Zinc finger protein 37 homolog (ZFP37), Homo sapiens

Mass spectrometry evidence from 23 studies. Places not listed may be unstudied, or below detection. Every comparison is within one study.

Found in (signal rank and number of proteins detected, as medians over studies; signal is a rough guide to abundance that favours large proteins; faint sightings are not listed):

• iPSC-derived neuronal cells: #3700 of 7600 (1 study)
• Merkel cell carcinoma xenograft tumor (Homo sapiens with Mus musculus): #4800 of 11000 (1 study)
• iPSC-derived neural cells: #4400 of 8300 (1 study)
• RKO cells: #4200 of 7300 (1 study)
• cancer cell lines: #4300 of 7300 (1 study)
• KCNR cells: #4800 of 8700 (1 study)
• A549 cells (Homo sapiens with Influenza A virus): #4900 of 8600 (1 study)
• iPSC-derived retinal pigment epithelium: #4700 of 7600 (1 study)
• MAST109 cells: #5200 of 8700 (1 study)
• HEK293 cells: #4800 of 7100 (1 study)
• SH-SY5Y cells: #5600 of 8700 (3 studies, 5200 to 6400)
• Mast97 cells: #5700 of 8700 (1 study)
• 1321N1 cells: #6700 of 11000 (1 study)
• SNU-C5 cells (Homo sapiens with Escherichia coli): #6400 of 9100 (1 study)

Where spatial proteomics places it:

• nucleus: NCI-H1975 cells, NCI-H2009 cells

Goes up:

• elesclomol with CuCl2 vs vehicle (DMSO) [human HT-1080 fibrosarcoma cells]: 1.3x (n=3)
• day 7 of neuronal induction vs undifferentiated iPSCs [human iPSC-derived cells carrying doxycycline-inducible NGN2, cultured feeder-free]: 1.8x (n=3)
• day 14 of neuronal induction vs undifferentiated iPSCs [human iPSC-derived cells carrying doxycycline-inducible NGN2, cultured feeder-free]: 1.7x (n=3)
• day 3 of neuronal differentiation vs undifferentiated iPSCs [human KOLF2.1J iPSCs differentiated into neurons in culture]: 1.7x (n=5)
• day 7 of neuronal differentiation vs undifferentiated iPSCs [human KOLF2.1J iPSCs differentiated into neurons in culture]: 2.3x (n=5)
• large cell neuroendocrine carcinoma vs adenocarcinoma [early-stage non-small cell lung cancer tumours]: 1.4x (n=10)
• differentiated vs undifferentiated, wild type [human SH-SY5Y neuroblastoma cells]: quantified only in Diff WT (n=3)

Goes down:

• 5 µM FRB56 vs untreated [patient-derived GNS166 glioma stem cells cultured as adherent neural stem cell cultures]: 1.9x (n=4)
• induced hepatocytes vs iPSCs, both control [induced hepatocytes differentiated from human iPSCs in culture vs human induced pluripotent stem cells]: 3x (n=5)

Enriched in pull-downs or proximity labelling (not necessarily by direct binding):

• Flag-Tet2CD pull-down vs empty vector pull-down [anti-FLAG pull-downs from human SW620 colon cancer cells]: quantified only in SW620 Tet2CD (n=3, technical repeats)

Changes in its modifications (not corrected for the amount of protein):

• S274 phosphorylation (Q9Y6Q3): 4 days vs 0 min of differentiation [human pluripotent stem cells differentiating into cerebral organoids]: 1.4x higher (n=4)
• S274 phosphorylation (Q9Y6Q3): 8 days vs 0 min of differentiation [human pluripotent stem cells differentiating into cerebral organoids]: 1.5x higher (n=4)